**Plxdc2 – Plexin domain-containing protein 2, Mus musculus [Q9DC11]**

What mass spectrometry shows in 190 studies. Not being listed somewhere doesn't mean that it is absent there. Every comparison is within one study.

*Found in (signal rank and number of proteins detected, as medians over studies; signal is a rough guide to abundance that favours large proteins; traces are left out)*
  peritoneal macrophages	no. 490 of 6800 (1 study)
  cerebrospinal fluid	no. 240 of 1100 (7 studies, 170 to 360)
  urine	no. 250 of 640 (3 studies, 160 to 760)
  peripheral nerve	no. 540 of 2900 (1 study)
  bronchoalveolar lavage fluid	no. 280 of 620 (4 studies, 76 to 700)
  ascites	no. 460 of 1500 (2 studies, 460 to 470)
  blood serum	no. 370 of 840 (3 studies, 230 to 570)
  sciatic nerve	no. 960 of 5500 (6 studies, 440 to 1700)
  mast cells	no. 1100 of 6600 (1 study)
  blood plasma	no. 400 of 840 (10 studies, middle half 290 to 430)
  thoracic aorta	no. 1400 of 7900 (1 study)
  cultured microglia	no. 1400 of 7000 (1 study)
  tendon	no. 1100 of 3600 (1 study)
  orthotopic ovarian tumor	no. 600 of 930 (1 study)
  visceral adipose tissue	no. 1600 of 6300 (2 studies, 1300 to 1900)
  aorta	no. 1300 of 4400 (3 studies, 840 to 1400)
  subcutaneous adipose tissue	no. 1600 of 6200 (2 studies, 990 to 2200)
  fibroblasts	no. 1800 of 7900 (1 study)
  lung	no. 1500 of 5400 (20 studies, middle half 1100 to 1900)
  blood myeloid cells	no. 1700 of 6000 (1 study)
  gonadal adipose tissue	no. 1800 of 6400 (1 study)
  peritoneal exudate cells	no. 1500 of 4700 (1 study)
  paw skin	no. 1900 of 6900 (2 studies, 1700 to 2100)
  lymph node fibroblastic reticular cells	no. 1300 of 2800 (1 study)
  dorsal root ganglion	no. 2300 of 7900 (3 studies, 2000 to 2500)
  epididymal white adipose tissue	no. 2200 of 6700 (2 studies, 1400 to 2900)
  subcutaneous white adipose tissue	no. 2100 of 6100 (3 studies, 1900 to 3500)
  glomerulus	no. 2100 of 6100 (3 studies, 1600 to 4400)
  podocytes	no. 2000 of 5500 (2 studies, 1800 to 2300)
  embryonic fibroblasts	no. 2300 of 6400 (11 studies, middle half 1600 to 3000)
  tenocytes	no. 2300 of 6200 (1 study)
  ovary	no. 2400 of 6900 (2 studies, 1800 to 3000)
  kidney tubules	no. 2300 of 6100 (2 studies, 2100 to 2500)
  bone marrow-derived dendritic cells	no. 1700 of 3200 (1 study)
  calvaria	no. 2000 of 4600 (1 study)
  aortic root	no. 1500 of 2400 (1 study)
  saliva	no. 1700 of 2700 (1 study)
  kidney glomerulus	no. 3100 of 8800 (1 study)
  superior mesenteric artery	no. 1600 of 2400 (1 study)
  lung fibroblasts	no. 2800 of 7100 (1 study)
  cortico-hippocampal neurons	no. 2100 of 3800 (1 study)
  calvarial osteoblasts	no. 2400 of 4800 (1 study)
  cortex	no. 2800 of 6700 (1 study)
  blood basophils	no. 2100 of 3700 (1 study)
  hippocampal neurons	no. 3000 of 7300 (2 studies, 2300 to 3800)
  soleus muscle	no. 2600 of 4900 (4 studies, 2100 to 2700)
  diaphragm	no. 3000 of 6100 (1 study)
  peritoneal mast cells	no. 2700 of 4700 (1 study)
  heart left ventricle	no. 2800 of 5100 (1 study)
  stomach	no. 3600 of 7700 (2 studies, 3300 to 3800)
  skeletal muscle	no. 3300 of 6500 (3 studies, 2400 to 3500)
  microglia	no. 3300 of 6300 (7 studies, 2400 to 6100)
  heart	no. 3200 of 5900 (5 studies, 1400 to 4000)
  gastrocnemius muscle	no. 2800 of 4100 (3 studies, 1300 to 2800)
  striatum	no. 3600 of 7000 (2 studies, 3100 to 4200)
  kidney	no. 3300 of 5800 (16 studies, middle half 2800 to 3700)
  midbrain	no. 3100 of 5100 (1 study)
  thalamus	no. 4200 of 8800 (1 study)
  hippocampus	no. 3700 of 6800 (6 studies, 2400 to 5200)
  mammary xenograft tumor (Homo sapiens with Mus musculus)	no. 4100 of 8100 (1 study)
  glomeruli	no. 4600 of 9700 (1 study)
  cardiomyocytes	no. 3500 of 5500 (1 study)
  brown adipose tissue	no. 4000 of 7000 (2 studies, 3800 to 4100)
  lung tumor	no. 3500 of 5500 (1 study)
  Ba/F3 cells	no. 3500 of 5300 (2 studies, 3400 to 3600)
  adipose tissue	no. 3900 of 6500 (1 study)
  cortical astrocytes	no. 4000 of 6500 (1 study)
  cortical neurons	no. 4600 of 8600 (1 study)
  brain	no. 4500 of 7400 (11 studies, middle half 3700 to 5000)
  spinal cord stem cell cultures	no. 4700 of 7700 (1 study)
  cerebellum	no. 4200 of 6000 (1 study)
  pancreas	no. 4800 of 7900 (1 study)
  cerebral cortex	no. 4700 of 7000 (5 studies, 4400 to 5600)
  primary neurons	no. 5400 of 9200 (1 study)
  gonadal white adipocytes	no. 5100 of 7600 (1 study)

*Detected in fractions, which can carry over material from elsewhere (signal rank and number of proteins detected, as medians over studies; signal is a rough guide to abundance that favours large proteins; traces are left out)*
  blood serum, glycoprotein enrichment	no. 170 of 600 (1 study)
  lung, extracellular vesicles	no. 380 of 2600 (1 study)
  lung, nuclear extract	no. 740 of 7400 (1 study)
  bone marrow-derived dendritic cells, phagosomes	no. 430 of 2300 (1 study)
  astrocytes, culture medium	no. 690 of 3400 (1 study)
  tail tendon, soluble fraction	no. 760 of 2600 (1 study)
  kidney, nuclear extract	no. 1600 of 7200 (1 study)
  cerebral cortex, cytosol	no. 2300 of 8200 (1 study)

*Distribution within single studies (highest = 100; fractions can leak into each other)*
  kidney 100, brain 61, liver 35
  cultured microglia 100, microglia 26, BV-2 cells 1
  kidney 100, brain 59, liver 41
  heart 100, lung 98, gonadal adipose tissue 73, subcutaneous white adipose tissue 69, down to large intestine 19
  sciatic nerve 100, paw skin 37, dorsal root ganglion 32, dorsal spinal cord 9

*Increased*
  secreted proteins in concentrated culture supernatant of mouse 9091 pancreatic cancer cells; trametinib plus nintedanib (3 days) vs untreated: 11× (n=3)
  secreted proteins in concentrated culture supernatant of mouse 9091 pancreatic cancer cells; trametinib plus nintedanib (7 days) vs untreated: 11× (n=3)
  tibial bone marrow of adult male C57BL/6JCrl mice; adenine-induced chronic kidney disease vs control diet, both vehicle-treated: 1.5× (n=5)
  brown adipose tissue of mice; Emc3 knockout vs floxed control: 2.3× (n=3)
  primary CD4+ T cells from mice transduced with an empty vector; CD3/CD28 activation for 48 h vs non-stimulated, empty vector: 1.7× (n=4)
  cerebrospinal fluid of old mice; APPPS1 transgenic vs non-transgenic: 1.6× (n=8)
  cerebrospinal fluid of mice; A30P alpha-synuclein transgenic vs wild type, at 18 months of age: 1.6× (n=6)
  cerebrospinal fluid of adult female mice; 5xFAD (isotype IgG) vs wild type (PBS): 3.6× (n=5)
  corpus callosum of mice; lysolecithin lesion at 7 dpi vs no injection: 1.9× (n=4)
  corpus callosum of mice; lysolecithin lesion at 14 dpi vs no injection: 1.7× (n=5)
  primary cortical neurons from E16 mouse embryos, cultured 6 days in vitro; homozygous BACE1 D289N knock-in vs heterozygous knock-in: 1.6× (n=5)
  in vitro activated cytotoxic T lymphocytes from mouse, maintained in IL-2; Usp30 knockout vs wild type, IL-2 maintained: 1.8× (n=4)
  mouse embryonic fibroblasts and early iPSC colonies during reprogramming with Yamanaka factors; CYLD-deficient vs wild-type, day 3 of reprogramming: 2.3× (n=3)
  mouse embryonic fibroblasts and early iPSC colonies during reprogramming with Yamanaka factors; CYLD-deficient vs wild-type, day 4 of reprogramming: 1.5× (n=3)
  forepaws of mice; RDEB vs wild type, 3-4 weeks old: 2.4× (n=3)
  cultured mouse keratinocytes co-cultured with dermal fibroblasts; Foxn1 overexpression vs GFP control, both in hypoxia: 1.6×
  kidney of C57BL/6J mice; 4 weeks vs 1 week of age: 1.6× (n=10)
  quiescent primary lung fibroblasts from mice, grown to confluence in culture; 450 mOsm/l medium vs 350 mOsm/l control, both at 37 °C: 1.5× (n=2)
  quiescent primary lung fibroblasts from mice, grown to confluence in culture; 32 °C vs 37 °C, both in 350 mOsm/l medium: 1.9× (n=2)
  cultured primary mouse mast cells; IL-4 vs untreated: 2.3× (n=4)
  cultured primary mouse mast cells; IgE and IL-4 vs untreated: 3× (n=4)
  cultured primary mouse mast cells; IL-4 and IL-33 vs untreated: 2.6× (n=4)
  cultured primary mouse mast cells; IgE, IL-4 and IL-33 vs untreated: 2.8× (n=4)
  mouse embryonic fibroblast (MEF) cells; osmotic stress (sucrose 450 mosm/L, 24 h) vs control medium, both mock transfected: 5.2× (n=5)
  mouse embryonic fibroblast (MEF) cells; osmotic stress (sucrose 450 mosm/L, 24 h) vs control medium, both Bpgm knockdown: 2.6× (n=5)
  right ventricle of mice; Pkp2 conditional knockout vs control: 1.5× (n=5)
  sciatic nerve of C57BL/6J mice; 14-week-old vs 4-week-old females: 1.6× (n=3)
  superior mesenteric artery of 14-week-old mice; smooth muscle-specific LRP1 knockout vs wild type: 1.6× (n=4)
  murine T cells; hypoxia vs normoxia, wild type: 3.9× (n=4)

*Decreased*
  adipocyte-derived extracellular vesicles from epididymal white adipose tissue of male C57BL/6J mice, isolated by ultracentrifugation; obese vs lean mice, ultracentrifugation-isolated AdEVs: 1.9× (n=4)
  blood plasma of C57BL/6 (Black) mice; 12 days after Trypanosoma brucei brucei infection vs before infection, in control Black mice: 2× (n=3)
  blood plasma of haptoglobin-knockout mice; 12 days after Trypanosoma brucei brucei infection vs before infection, in haptoglobin-knockout mice: 1.7× (n=3)
  bronchoalveolar lavage fluid of mice; LPS (48 h) vs unchallenged, wild type mice: 4.4×
  bronchoalveolar lavage fluid of mice; LPS (48 h) vs unchallenged, mannose receptor knockout mice: 5.6×
  cerebrospinal fluid of 3-month-old C57BL/6J mice; pexidartinib (PLX3397) microglia depletion vs untreated control: 1.5× (n=9)
  in vitro activated cytotoxic T lymphocytes from mouse, maintained in IL-2; cycloheximide vs none, during 4.5 h anti-CD3 restimulation, Usp30 knockout: 2.3× (n=4)
  mouse embryonic fibroblasts and early iPSC colonies during reprogramming with Yamanaka factors; day 3 vs day 0 of reprogramming, wild-type: 2× (n=3)
  medium conditioned for 24 h by gonadal white adipose tissue adipocytes from high-fat-diet-fed mice; medium from Atg7 knockout adipocytes vs medium from wild type adipocytes, both on high-fat diet: 2× (n=4)
  extracellular vesicles from J774 mouse macrophage cultures; Coxiella burnetii infection vs uninfected: 1.5×
  Lin-negative leukemia stem cells sorted from spleens of leukemic mice; Slc6a6 (TauT) knockout vs wild type: 1.7× (n=5)
  lung of adult male C57BL/6 mice; LPS vs saline control: 1.8× (n=3)
  subcutaneous white adipose tissue of male C57BL/6J mice; cold (5 °C) vs thermoneutral (30 °C), 3 weeks: 1.5× (n=5)
  24 h urine collections from adult LRP2(fl/fl);apoE-Cre mice; proximal tubule megalin deletion vs Cre-negative control, before cardiac arrest and CPR: 3× (n=2)

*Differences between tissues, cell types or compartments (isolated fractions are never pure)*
  Mus musculus; dorsal spinal cord vs dorsal root ganglia: 3.6× lower (n=6)
  Mus musculus; kidney vs brain: 1.6× higher (n=2)
  Mus musculus; kidney vs brain: 1.7× higher (n=2)
  Mus musculus nuclear extract; kidney vs liver, ZT4: quantified only in Kidney ZT4 (n=3)
  Mus musculus nuclear extract; kidney vs liver, ZT7: quantified only in Kidney ZT7 (n=3)
  Mus musculus nuclear extract; kidney vs liver, ZT10: quantified only in Kidney ZT10 (n=3)
  Mus musculus; liver vs brain: 1.7× lower (n=2)
  Mus musculus membranes; lung vs liver: 2.2× higher (n=3)
  Mus musculus nuclear extract; lung vs liver, ZT7: quantified only in Lung ZT7 (n=3)
  Mus musculus nuclear extract; lung vs liver, ZT10: quantified only in Lung ZT10 (n=3)
  Mus musculus; sorted mast cells vs total peritoneal exudate cells: 2× lower (n=6)
  Mus musculus; podocytes vs endothelial cells: quantified only in podocyte (n=5)
  soleus muscle of mice, dissected into parts; tendon vs central muscle: 8.8× higher (n=4)
  soleus muscle of mice, dissected into parts; tendon vs muscle-tendon junction: 5.1× higher (n=4)

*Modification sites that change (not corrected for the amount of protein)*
  S507 phosphorylation (Q9DC11): quiescent primary lung fibroblasts from mice, grown to confluence in culture; 450 mOsm/l medium vs 350 mOsm/l control, both at 37 °C: 2.5× higher (n=2)
  S507 phosphorylation (Q9DC11): quiescent primary lung fibroblasts from mice, grown to confluence in culture; 32 °C vs 37 °C, both in 350 mOsm/l medium: 2.2× higher (n=2)